Title: Saccharomyces cerevisiae Translation machinery-associated protein 10 (TMA10) [Q06177]

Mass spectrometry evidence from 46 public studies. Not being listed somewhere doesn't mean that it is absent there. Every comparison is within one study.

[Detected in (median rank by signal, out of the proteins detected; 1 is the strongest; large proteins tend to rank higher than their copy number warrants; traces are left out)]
  colonies	rank 180 of 2500 (1 study)
  cultured cells	rank 840 of 2400 (31 studies, middle half 580 to 1400)
  meiotic cells	rank 1000 of 2600 (1 study)

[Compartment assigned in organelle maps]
  cytosol	yeast cells

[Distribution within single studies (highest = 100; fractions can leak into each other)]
  fractions of cultured cells: 100 kDa filter retentate 100

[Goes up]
  tunicamycin (4 h) vs untreated, in wild-type Saccharomyces cerevisiae cells grown in SCD medium: quantified only in WT tunicamycin 4 h (n=4)
  42 °C for 30 min vs 25 °C, in Saccharomyces cerevisiae cultures (total lysate): quantified only in 42 °C (n=3)
  NatA knockout vs wild type, both grown on glycerol, in BY4741 yeast cells: 2.2× (n=3)
  tryptophan-lacking vs tryptophan-containing medium, both in hydroxyurea, in ymr1∆ inp53∆ mutant Saccharomyces cerevisiae cells: 9.4× (n=3)
  42 °C for 60 min vs 25 °C, wild type, in Saccharomyces cerevisiae cells: quantified only in WT pellet 42C (n=3)
  42 °C for 30 min vs 25 °C, control strain, in Saccharomyces cerevisiae anchor-away strain cells: quantified only in Control 42C (n=3)
  4 h at 37 °C vs 25 °C, wild type, in BY4741 yeast cells grown in glycerol medium: 2.7× (n=4)
  2 h glycerol at 37°C vs glucose, wild type, in Saccharomyces cerevisiae BY4741 cells: 1200× (n=4)
  ethanol vs glucose as carbon source, wild type, in Saccharomyces cerevisiae cells: quantified only in WT ethanol (n=4)
  PSD1 overexpression import stress vs no stress, in whole-cell lysates of W303 yeast expressing V5-Pdr3: 5× (n=3)
  oleate vs glucose as carbon source, in whole cells of Saccharomyces cerevisiae strain BY4741: 5.6× (n=4)
  glucose starvation in SC medium for 20 h vs exponential growth in glucose medium, in haploid Saccharomyces cerevisiae cells grown in SCD medium: 29× (n=4)
  prior heat shock vs no heat shock, 1 h glucose starvation with antimycin A, in haploid Saccharomyces cerevisiae cells grown in SCD medium: 3.2× (n=4)
  prior heat shock vs no heat shock, 20 h glucose starvation with antimycin A, in haploid Saccharomyces cerevisiae cells grown in SCD medium: 6.7× (n=4)

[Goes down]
  two-compartment scale-down system with glucose gradients vs single well-mixed chemostat, in glucose-limited chemostat cultures of Saccharomyces cerevisiae CEN.PK113-7D: 2.5× (n=18)
  Zeocin vs untreated, in wild-type cells, in whole-cell extract of alpha-factor G1-arrested Saccharomyces cerevisiae cells: 2.6× (n=3)
  Zeocin vs untreated, in arp8 deletion cells, in whole-cell extract of alpha-factor G1-arrested Saccharomyces cerevisiae cells: 3.4× (n=3)
  Zeocin vs untreated, in nhp6a nhp6b double deletion cells, in whole-cell extract of alpha-factor G1-arrested Saccharomyces cerevisiae cells: 1.8× (n=3)
  Hsf1 depletion with Msn2/Msn4 deletion vs wild type, at 42 °C for 60 min, in Saccharomyces cerevisiae cells: quantified only in WT pellet 42C (n=3)
  Hsf1 depletion with Msn2/Msn4 deletion vs control strain, at 37 °C for 30 min, in Saccharomyces cerevisiae anchor-away strain cells: quantified only in Control 37C (n=3)
  Hsf1 depletion with Msn2/Msn4 deletion vs control strain, at 42 °C for 30 min, in Saccharomyces cerevisiae anchor-away strain cells: quantified only in Control 42C (n=3)
  30 min recovery vs YPE growth, wild type, in Saccharomyces cerevisiae cells: 11× (n=3)
  2 h recovery vs YPE growth, wild type, in Saccharomyces cerevisiae cells: 8.9× (n=3)
  pho81 deletion vs wild type, both under phosphate starvation, in Saccharomyces cerevisiae W303-derived yeast cells: 3.6× (n=3)
  atg13 pho81 double deletion vs wild type, both under phosphate starvation, in Saccharomyces cerevisiae W303-derived yeast cells: 2.5× (n=3)
  antimycin A vs no antimycin A, 1 h glucose starvation, in haploid Saccharomyces cerevisiae cells grown in SCD medium: 11× (n=4)
  antimycin A vs no antimycin A, 20 h glucose starvation, in haploid Saccharomyces cerevisiae cells grown in SCD medium: 84× (n=4)

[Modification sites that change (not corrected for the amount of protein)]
  S69 phosphorylation (Q06177): rapamycin for 1 h vs untreated, in npr1 deletion cells, in Saccharomyces cerevisiae cells grown in synthetic dextrose complete medium: 12× higher (n=3)
  S79 phosphorylation (Q06177): rapamycin for 1 h vs untreated, in npr1 deletion cells, in Saccharomyces cerevisiae cells grown in synthetic dextrose complete medium: 5.9× higher (n=3)
  S79 phosphorylation (Q06177): 8 days of starvation vs exponential growth, both untreated, in Saccharomyces cerevisiae cells grown in SD medium: 2.5× higher (n=3)
  S79 phosphorylation (Q06177): heat shock vs exponential growth, both untreated, in Saccharomyces cerevisiae cells grown in SD medium: 3.3× higher (n=3)
  S79 phosphorylation (Q06177): starvation vs exponential growth, in Saccharomyces cerevisiae BY4741 cells: 46× higher (n=2)